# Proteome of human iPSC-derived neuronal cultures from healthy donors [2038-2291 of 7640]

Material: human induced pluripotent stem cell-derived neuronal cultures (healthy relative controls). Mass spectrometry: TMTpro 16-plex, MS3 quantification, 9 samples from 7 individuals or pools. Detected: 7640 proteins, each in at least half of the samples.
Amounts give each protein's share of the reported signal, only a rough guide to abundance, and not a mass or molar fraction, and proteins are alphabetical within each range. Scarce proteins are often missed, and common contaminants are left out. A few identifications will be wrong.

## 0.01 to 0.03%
gene	accession	name
AARS2	Q5JTZ9	Alanine--tRNA ligase, mitochondrial
ABHD16A	O95870	Phosphatidylserine lipase ABHD16A
ACTR1A	P61163	Alpha-centractin
ADPRS	Q9NX46	ADP-ribosylhydrolase ARH3
AP3M1	Q9Y2T2	AP-3 complex subunit mu-1
APIP	Q96GX9	Methylthioribulose-1-phosphate dehydratase
ARF5	P84085	ADP-ribosylation factor 5
ARF6	P62330	ADP-ribosylation factor 6
ARFGEF2	Q9Y6D5	Brefeldin A-inhibited guanine nucleotide-exchange protein 2
ARHGAP1	Q07960	Rho GTPase-activating protein 1
ARMC6	Q6NXE6	Armadillo repeat-containing protein 6
ATP6V1D	Q9Y5K8	V-type proton ATPase subunit D
ATP8A1	Q9Y2Q0	Phospholipid-transporting ATPase IA
BAZ2A	Q9UIF9	Bromodomain adjacent to zinc finger domain protein 2A
BCAP29	Q9UHQ4	B-cell receptor-associated protein 29
BCL2L13	Q9BXK5	Bcl-2-like protein 13
BDH2	Q9BUT1	Dehydrogenase/reductase SDR family member 6
BICD2	Q8TD16	Protein bicaudal D homolog 2
BRK1	Q8WUW1	Protein BRICK1
BROX	Q5VW32	BRO1 domain-containing protein BROX
BYSL	Q13895	Bystin
C19orf53	Q9UNZ5	Leydig cell tumor 10 kDa protein homolog
CBSL	P0DN79	Cystathionine beta-synthase-like protein
CBX2	Q14781	Chromobox protein homolog 2
CCDC22	O60826	Coiled-coil domain-containing protein 22
CCDC50	Q8IVM0	Coiled-coil domain-containing protein 50
CDK9	P50750	Cyclin-dependent kinase 9
CDS2	O95674	Phosphatidate cytidylyltransferase 2
CEP97	Q8IW35	Centrosomal protein of 97 kDa
CHMP1A	Q9HD42	Charged multivesicular body protein 1a
CHTOP	Q9Y3Y2	Chromatin target of PRMT1 protein
CISD2	Q8N5K1	CDGSH iron-sulfur domain-containing protein 2
CLCC1	Q96S66	Chloride channel CLIC-like protein 1
CLGN	O14967	Calmegin
CLNS1A	P54105	Methylosome subunit pICln
CMIP	Q8IY22	C-Maf-inducing protein
CNOT10	Q9H9A5	CCR4-NOT transcription complex subunit 10
CNOT2	Q9NZN8	CCR4-NOT transcription complex subunit 2
CNPY3	Q9BT09	Protein canopy homolog 3
COG2	Q14746	Conserved oligomeric Golgi complex subunit 2
COG4	Q9H9E3	Conserved oligomeric Golgi complex subunit 4
CRIP2	P52943	Cysteine-rich protein 2
CRYZL1	O95825	Quinone oxidoreductase-like protein 1
CSNK2B	P67870	Casein kinase II subunit beta
CSRP2	Q16527	Cysteine and glycine-rich protein 2
CTIF	O43310	CBP80/20-dependent translation initiation factor
CWC22	Q9HCG8	Pre-mRNA-splicing factor CWC22 homolog
CYB5B	O43169	Cytochrome b5 type B
DCAKD	Q8WVC6	Dephospho-CoA kinase domain-containing protein
DCP1A	Q9NPI6	mRNA-decapping enzyme 1A
DCPS	Q96C86	m7GpppX diphosphatase
DDR1	Q08345	Epithelial discoidin domain-containing receptor 1
DDX19A	Q9NUU7	ATP-dependent RNA helicase DDX19A
DHX16	O60231	Pre-mRNA-splicing factor ATP-dependent RNA helicase DHX16
DRG1	Q9Y295	Developmentally-regulated GTP-binding protein 1
DTD1	Q8TEA8	D-aminoacyl-tRNA deacylase 1
ECI2	O75521	Enoyl-CoA delta isomerase 2
EFHD2	Q96C19	EF-hand domain-containing protein D2
EGLN1	Q9GZT9	Egl nine homolog 1
EIF2AK4	Q9P2K8	eIF-2-alpha kinase GCN2
EIF2B5	Q13144	Translation initiation factor eIF2B subunit epsilon
EIF4A2	Q14240	Eukaryotic initiation factor 4A-II
ELP3	Q9H9T3	Elongator complex protein 3
ERI3	O43414	ERI1 exoribonuclease 3
ERLEC1	Q96DZ1	Endoplasmic reticulum lectin 1
EXOC6B	Q9Y2D4	Exocyst complex component 6B
FADS2	O95864	Acyl-CoA 6-desaturase
FAM120B	Q96EK7	Constitutive coactivator of peroxisome proliferator-activated receptor gamma
FAM136A	Q96C01	Protein FAM136A
FARSA	Q9Y285	Phenylalanine--tRNA ligase alpha subunit
FDXR	P22570	NADPH:adrenodoxin oxidoreductase, mitochondrial
FKBP8	Q14318	Peptidyl-prolyl cis-trans isomerase FKBP8
FKBP9	O95302	Peptidyl-prolyl cis-trans isomerase FKBP9
FRMD4A	Q9P2Q2	FERM domain-containing protein 4A
FRYL	O94915	Protein furry homolog-like
FTH1	P02794	Ferritin heavy chain
FUT8	Q9BYC5	Alpha-(1,6)-fucosyltransferase
GABPA	Q06546	GA-binding protein alpha chain
GALE	Q14376	UDP-glucose 4-epimerase
GAR1	Q9NY12	H/ACA ribonucleoprotein complex subunit 1
GATAD2A	Q86YP4	Transcriptional repressor p66-alpha
GATAD2B	Q8WXI9	Transcriptional repressor p66-beta
GM2A	P17900	Ganglioside GM2 activator
GPCPD1	Q9NPB8	Glycerophosphocholine phosphodiesterase GPCPD1
GSPT2	Q8IYD1	Eukaryotic peptide chain release factor GTP-binding subunit ERF3B
HDGFL3	Q9Y3E1	Hepatoma-derived growth factor-related protein 3
HECTD1	Q9ULT8	E3 ubiquitin-protein ligase HECTD1
HEXIM1	O94992	Protein HEXIM1
HLTF	Q14527	Helicase-like transcription factor
HMGN5	P82970	High mobility group nucleosome-binding domain-containing protein 5
HNRNPH2	P55795	Heterogeneous nuclear ribonucleoprotein H2
HSPB1	P04792	Heat shock protein beta-1
IRF2BP1	Q8IU81	Interferon regulatory factor 2-binding protein 1
ITGA6	P23229	Integrin alpha-6
IVD	P26440	Isovaleryl-CoA dehydrogenase, mitochondrial
KATNB1	Q9BVA0	Katanin p80 WD40 repeat-containing subunit B1
KDM1B	Q8NB78	Lysine-specific histone demethylase 2
KDM5C	P41229	Lysine-specific demethylase 5C
KIF3B	O15066	Kinesin-like protein KIF3B
KIFBP	Q96EK5	KIF-binding protein
KPNA1	P52294	Importin subunit alpha-5
KPNA3	O00505	Importin subunit alpha-4
LACTB2	Q53H82	Endoribonuclease LACTB2
LEMD3	Q9Y2U8	Inner nuclear membrane protein Man1
LIG1	P18858	DNA ligase 1
LNPK	Q9C0E8	Endoplasmic reticulum junction formation protein lunapark
LRBA	P50851	Lipopolysaccharide-responsive and beige-like anchor protein
LSM2	Q9Y333	U6 snRNA-associated Sm-like protein LSm2
LSM4	Q9Y4Z0	U6 snRNA-associated Sm-like protein LSm4
LSM6	P62312	U6 snRNA-associated Sm-like protein LSm6
LUC7L2	Q9Y383	Putative RNA-binding protein Luc7-like 2
MADD	Q8WXG6	MAP kinase-activating death domain protein
MAP2K1	Q02750	Dual specificity mitogen-activated protein kinase kinase 1
MAPK14	Q16539	Mitogen-activated protein kinase 14
MBD3	O95983	Methyl-CpG-binding domain protein 3
MCM3AP	O60318	Germinal-center associated nuclear protein
MED17	Q9NVC6	Mediator of RNA polymerase II transcription subunit 17
MED23	Q9ULK4	Mediator of RNA polymerase II transcription subunit 23
METTL14	Q9HCE5	N(6)-adenosine-methyltransferase non-catalytic subunit METTL14
MINPP1	Q9UNW1	Multiple inositol polyphosphate phosphatase 1
MORF4L1	Q9UBU8	Mortality factor 4-like protein 1
MPI	P34949	Mannose-6-phosphate isomerase
MPP2	Q14168	MAGUK p55 subfamily member 2
MRPS31	Q92665	Small ribosomal subunit protein mS31
MRPS5	P82675	Small ribosomal subunit protein uS5m
MRTO4	Q9UKD2	mRNA turnover protein 4 homolog
MSH3	P20585	DNA mismatch repair protein Msh3
MSI2	Q96DH6	RNA-binding protein Musashi homolog 2
MVD	P53602	Diphosphomevalonate decarboxylase
MYL6	P60660	Myosin light polypeptide 6
MYT1	Q01538	Myelin transcription factor 1
NACC1	Q96RE7	Nucleus accumbens-associated protein 1
NAGK	Q9UJ70	N-acetyl-D-glucosamine kinase
NARS2	Q96I59	Asparaginyl-tRNA synthetase
NCOA5	Q9HCD5	Nuclear receptor coactivator 5
NDUFAF4	Q9P032	NADH dehydrogenase [ubiquinone] 1 alpha subcomplex assembly factor 4
NEO1	Q92859	Neogenin
NTM	Q9P121	Neurotrimin
NTPCR	Q9BSD7	Cancer-related nucleoside-triphosphatase
NUDT12	Q9BQG2	NAD-capped RNA hydrolase NUDT12
NUP85	Q9BW27	Nuclear pore complex protein Nup85
OAT	P04181	Ornithine aminotransferase, mitochondrial
PAXBP1	Q9Y5B6	PAX3- and PAX7-binding protein 1
PCF11	O94913	Pre-mRNA cleavage complex 2 protein Pcf11
PCID2	Q5JVF3	PCI domain-containing protein 2
PDCD6	O75340	Programmed cell death protein 6
PDHX	O00330	Pyruvate dehydrogenase protein X component, mitochondrial
PEPD	P12955	Xaa-Pro dipeptidase
PES1	O00541	Pescadillo homolog
PHF14	O94880	PHD finger protein 14
PHF2	O75151	Lysine-specific demethylase PHF2
PHF20L1	A8MW92	PHD finger protein 20-like protein 1
PHF5A	Q7RTV0	PHD finger-like domain-containing protein 5A
PITPNC1	Q9UKF7	Cytoplasmic phosphatidylinositol transfer protein 1
PLD3	Q8IV08	5'-3' exonuclease PLD3
PMM2	O15305	Phosphomannomutase 2
POFUT1	Q9H488	GDP-fucose protein O-fucosyltransferase 1
POLR1A	O95602	DNA-directed RNA polymerase I subunit RPA1
PON2	Q15165	Serum paraoxonase/arylesterase 2
POP1	Q99575	Ribonucleases P/MRP protein subunit POP1
PPIL1	Q9Y3C6	Peptidyl-prolyl cis-trans isomerase-like 1
PPIL3	Q9H2H8	Peptidyl-prolyl cis-trans isomerase-like 3
PQBP1	O60828	Polyglutamine-binding protein 1
PRCP	P42785	Lysosomal Pro-X carboxypeptidase
PREB	Q9HCU5	Guanine nucleotide-exchange factor SEC12
PSMB4	P28070	Proteasome subunit beta type-4
PSMB7	Q99436	Proteasome subunit beta type-7
PSMD9	O00233	26S proteasome non-ATPase regulatory subunit 9
PUS7	Q96PZ0	Pseudouridylate synthase 7 homolog
PXN	P49023	Paxillin
QPRT	Q15274	Nicotinate-nucleotide pyrophosphorylase [carboxylating]
QRICH1	Q2TAL8	Transcriptional regulator QRICH1
RAB21	Q9UL25	Ras-related protein Rab-21
RAB2A	P61019	Ras-related protein Rab-2A
RAB5C	P51148	Ras-related protein Rab-5C
RAB6A	P20340	Ras-related protein Rab-6A
RAI1	Q7Z5J4	Retinoic acid-induced protein 1
RASA3	Q14644	Ras GTPase-activating protein 3
RBBP5	Q15291	Retinoblastoma-binding protein 5
RBMX	P38159	RNA-binding motif protein, X chromosome
RCOR2	Q8IZ40	REST corepressor 2
REEP5	Q00765	Receptor expression-enhancing protein 5
RFC1	P35251	Replication factor C subunit 1
RIMOC1	A6NDU8	RAB7A-interacting MON1-CCZ1 complex subunit 1
RMDN1	Q96DB5	Regulator of microtubule dynamics protein 1
RP2	O75695	Protein XRP2
RPA2	P15927	Replication protein A 32 kDa subunit
RPL36A	P83881	Large ribosomal subunit protein eL42
RPRD1A	Q96P16	Regulation of nuclear pre-mRNA domain-containing protein 1A
SALL2	Q9Y467	Sal-like protein 2
SAP30BP	Q9UHR5	SAP30-binding protein
SCCPDH	Q8NBX0	Saccharopine dehydrogenase-like oxidoreductase
SCG2	P13521	Secretogranin-2
SCYL2	Q6P3W7	SCY1-like protein 2
SEC24B	O95487	Protein transport protein Sec24B
SEH1L	Q96EE3	Nucleoporin SEH1
SFSWAP	Q12872	Splicing factor, suppressor of white-apricot homolog
SGPL1	O95470	Sphingosine-1-phosphate lyase 1
SLC25A22	Q9H936	Mitochondrial glutamate carrier 1
SLC25A5	P05141	ADP/ATP translocase 2
SLC4A8	Q2Y0W8	Electroneutral sodium bicarbonate exchanger 1
SMARCB1	Q12824	SWI/SNF-related matrix-associated actin-dependent regulator of chromatin subfamily B member 1
SNX4	O95219	Sorting nexin-4
SORBS1	Q9BX66	Sorbin and SH3 domain-containing protein 1
SPART	Q8N0X7	Spartin
SPAST	Q9UBP0	Spastin
SPTLC2	O15270	Serine palmitoyltransferase 2
SRCIN1	Q9C0H9	SRC kinase signaling inhibitor 1
STRN4	Q9NRL3	Striatin-4
STUB1	Q9UNE7	E3 ubiquitin-protein ligase CHIP
STXBP3	O00186	Syntaxin-binding protein 3
SUGP1	Q8IWZ8	SURP and G-patch domain-containing protein 1
TAF6	P49848	Transcription initiation factor TFIID subunit 6
TAF7	Q15545	Transcription initiation factor TFIID subunit 7
TATDN1	Q6P1N9	Deoxyribonuclease TATDN1
TBL2	Q9Y4P3	Transducin beta-like protein 2
TCAF1	Q9Y4C2	TRPM8 channel-associated factor 1
TES	Q9UGI8	Testin
TM9SF4	Q92544	Transmembrane 9 superfamily member 4
TMA16	Q96EY4	Translation machinery-associated protein 16
TMA7	Q9Y2S6	Translation machinery-associated protein 7
TMSB15B	P0CG35	Thymosin beta-15B
TOR1AIP1	Q5JTV8	Torsin-1A-interacting protein 1
TRIP11	Q15643	Thyroid receptor-interacting protein 11
TRIR	Q9BQ61	Telomerase RNA component interacting RNase
TUBB6	Q9BUF5	Tubulin beta-6 chain
TUT4	Q5TAX3	Terminal uridylyltransferase 4
TXNDC17	Q9BRA2	Thioredoxin domain-containing protein 17
UBE2K	P61086	Ubiquitin-conjugating enzyme E2 K
UBE2V1	Q13404	Ubiquitin-conjugating enzyme E2 variant 1
UBLCP1	Q8WVY7	Ubiquitin-like domain-containing CTD phosphatase 1
UBQLN2	Q9UHD9	Ubiquilin-2
UBR7	Q8N806	Putative E3 ubiquitin-protein ligase UBR7
UQCRFS1	P47985	Cytochrome b-c1 complex subunit Rieske, mitochondrial
UTP20	O75691	Small subunit processome component 20 homolog
UTP6	Q9NYH9	U3 small nucleolar RNA-associated protein 6 homolog
VIPAS39	Q9H9C1	Spermatogenesis-defective protein 39 homolog
VPS36	Q86VN1	Vacuolar protein-sorting-associated protein 36
WASL	O00401	Actin nucleation-promoting factor WASL
WDFY1	Q8IWB7	WD repeat and FYVE domain-containing protein 1
WDHD1	O75717	WD repeat and HMG-box DNA-binding protein 1
WDR3	Q9UNX4	WD repeat-containing protein 3
WDR36	Q8NI36	WD repeat-containing protein 36
WNK1	Q9H4A3	Serine/threonine-protein kinase WNK1
WRNIP1	Q96S55	ATPase WRNIP1
XRN1	Q8IZH2	5'-3' exoribonuclease 1
ZC3HC1	Q86WB0	Zinc finger C3HC-type protein 1
ZCCHC3	Q9NUD5	Zinc finger CCHC domain-containing protein 3
ZCCHC8	Q6NZY4	Zinc finger CCHC domain-containing protein 8
ZNF423	Q2M1K9	Zinc finger protein 423
ZNF516	Q92618	Zinc finger protein 516
ZNF521	Q96K83	Zinc finger protein 521
ZNF532	Q9HCE3	Zinc finger protein 532
ZNF609	O15014	Zinc finger protein 609